Drosophila melanogaster obst-A LD43683p

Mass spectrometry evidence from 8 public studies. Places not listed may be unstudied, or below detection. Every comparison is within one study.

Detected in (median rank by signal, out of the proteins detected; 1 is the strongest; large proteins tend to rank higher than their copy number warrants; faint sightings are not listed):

head [rank 710 of 4600 (2 studies, 530 to 900)]
prepupa [rank 990 of 6900 (1 study)]
larva [rank 1100 of 5100 (2 studies, 580 to 1600)]
whole body [rank 1100 of 3100 (3 studies, 1100 to 2600)]

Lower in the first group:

salm knockdown vs wild type [indirect flight muscles of adult Drosophila melanogaster]: 2.6x (n=2)
Lsp2 knockdown vs control [Drosophila melanogaster prepupae]: 1.5x (n=6)

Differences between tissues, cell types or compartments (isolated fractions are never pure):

jump muscle vs flight muscle [Drosophila melanogaster]: 1.8x lower (n=2)